**Sbf2, Myotubularin-related protein 13, Mus musculus**

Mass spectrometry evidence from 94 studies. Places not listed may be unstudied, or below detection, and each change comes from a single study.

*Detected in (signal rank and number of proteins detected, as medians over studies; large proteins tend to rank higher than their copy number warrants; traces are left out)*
- Hepa 1-6 cells: no. 790 of 7800 (1 study)
- glomeruli: no. 1000 of 9700 (1 study)
- sciatic nerve: no. 1500 of 7000 (3 studies, 840 to 2000)
- mesangial cells: no. 1200 of 3500 (1 study)
- kidney glomerulus: no. 2100 of 8800 (1 study)
- glomerular endothelial cells: no. 1600 of 4000 (1 study)
- cortical astrocytes: no. 2200 of 6500 (1 study)
- podocytes: no. 2200 of 5500 (2 studies, 1100 to 3300)
- subcutaneous adipose tissue: no. 2800 of 8700 (1 study)
- testis: no. 2900 of 8900 (2 studies, 1100 to 4700)
- liver endothelial cells: no. 2100 of 4100 (1 study)
- primary neurons: no. 3200 of 9200 (1 study)
- striatum: no. 2900 of 7200 (4 studies, 1700 to 4000)
- visceral adipose tissue: no. 3200 of 8700 (1 study)
- primary myoblasts: no. 2800 of 6000 (1 study)
- dorsal root ganglion: no. 3200 of 7900 (3 studies, 770 to 3700)
- brain: no. 3100 of 7300 (10 studies, middle half 2400 to 3800)
- cerebral cortex: no. 3100 of 7100 (4 studies, 2100 to 3500)
- microglia: no. 3500 of 8500 (2 studies, 2300 to 4700)
- brown adipose tissue: no. 3100 of 6600 (2 studies, 2000 to 4300)
- cortical neurons: no. 3200 of 6900 (3 studies, 3100 to 4500)
- embryo head: no. 3400 of 7400 (1 study)
- N9 microglia: no. 3200 of 6300 (1 study)
- CGR8 cells: no. 3200 of 6000 (1 study)
- hippocampus: no. 3600 of 7300 (6 studies, 2800 to 4900)
- glomerulus: no. 3100 of 5300 (2 studies, 2700 to 3500)
- embryonic fibroblasts: no. 4000 of 8600 (2 studies, 1900 to 6200)
- thalamus: no. 4200 of 8800 (1 study)
- MH22a cells: no. 3600 of 6300 (1 study)
- neural retina: no. 3300 of 5300 (1 study)
- cerebellum: no. 3700 of 6600 (5 studies, 880 to 4600)
- NSC-34 cells: no. 3700 of 6300 (1 study)
- heart: no. 3600 of 5900 (2 studies, 3500 to 3700)
- bone marrow-derived macrophages: no. 4100 of 7800 (3 studies, 3600 to 5000)
- liver sinusoidal endothelial cells: no. 3900 of 6500 (1 study)
- spinal cord stem cell cultures: no. 4300 of 7700 (1 study)
- hippocampal neurons: no. 4400 of 8000 (1 study)
- midbrain: no. 3500 of 5100 (1 study)
- lung: no. 4300 of 7400 (6 studies, 3000 to 4900)
- E0771 cells: no. 4000 of 6000 (1 study)
- forebrain: no. 4600 of 7600 (1 study)
- thoracic aorta: no. 4700 of 7900 (1 study)
- liver: no. 4600 of 7400 (7 studies, 2300 to 5100)
- astrocytes: no. 4400 of 6800 (2 studies, 4300 to 4400)
- brain endothelial cells: no. 4400 of 6400 (2 studies, 3700 to 5000)
- kidney tubules: no. 4500 of 6600 (1 study)
- IMG microglial cells: no. 5100 of 8300 (1 study)
- gonadal white adipocytes: no. 5000 of 7600 (1 study)
- posterior presomitic mesoderm: no. 5100 of 7800 (1 study)
- colon: no. 5600 of 8800 (1 study)
- anterior presomitic mesoderm: no. 5300 of 7800 (1 study)
- somites: no. 5300 of 7800 (1 study)
- stomach: no. 5300 of 7700 (1 study)
- fibroblasts: no. 5500 of 7900 (1 study)

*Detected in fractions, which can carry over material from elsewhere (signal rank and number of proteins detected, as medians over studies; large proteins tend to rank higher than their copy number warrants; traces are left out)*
- brain endothelial cells, extracellular vesicles: no. 610 of 4900 (1 study)
- cerebral cortex, synaptoneurosomes: no. 1700 of 8600 (1 study)

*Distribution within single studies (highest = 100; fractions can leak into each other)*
- sciatic nerve 100, dorsal root ganglion 32, dorsal spinal cord 15, paw skin 8

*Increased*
- Compound 27 Elovl1 inhibitor (7 days) vs vehicle, in membrane fraction of bone marrow cells from INR leukemic mice co-cultured with bone marrow endothelial cells: 1.7-fold (n=3)
- E15.5 vs E14, in neocortex lysate of CD-1 mice: 1.6-fold (n=3)
- LPS (24 h) vs untreated, in mouse RAW 264.7 macrophage cells: 1.5-fold (n=3)

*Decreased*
- DSS colitis day 10 vs healthy, in decellularized extracellular matrix of colon from mice: 1.7-fold (n=5)
- 6-AN/Cys@ZIF-8 (24 h) vs untreated, in mouse Hepa1-6 hepatoma cells: quantified only in control (n=4)
- C26 tumour-bearing cachexia vs PBS control, both vehicle-treated, in liver of adult male CD2F1 mice: 1.8-fold (n=4)
- spared nerve injury vs sham surgery, 14 days after, in sciatic nerve of 4-week-old male mice: 1.7-fold (n=6)

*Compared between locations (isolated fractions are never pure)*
- dorsal spinal cord vs dorsal root ganglia, in Mus musculus: 2.2-fold lower (n=6)
- liver vs brain, in Mus musculus: 1.5-fold lower (n=2)
- liver vs brain, in Mus musculus: 1.3-fold lower (n=2)
- podocytes vs endothelial cells, in Mus musculus: 1.8-fold higher (n=5)

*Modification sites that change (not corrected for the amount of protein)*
- S1083 phosphorylation (E9PXF8): 1-NM-PP1 vs DMSO pretreatment, both with 4OHT induction, in Erk1-knockout, Erk2-null mouse embryonic stem cells expressing analogue-sensitive Erk2 Q103A and inducible cRAF-ErT2: 1.4-fold higher (n=3)
- S1212 phosphorylation (E9PXF8): high KCl (56 mM, 5 min) vs low KCl (5.6 mM, 5 min), in cultured hippocampal neurons from mouse embryos (DIV21): 1.5-fold lower (n=4)
- T1123 phosphorylation (E9PXF8): pilocarpine-induced status epilepticus vs mock treatment, both 24 h after, diazepam given to both, in hippocampus of adult male C57BL/6N mice: 1.5-fold higher (n=4)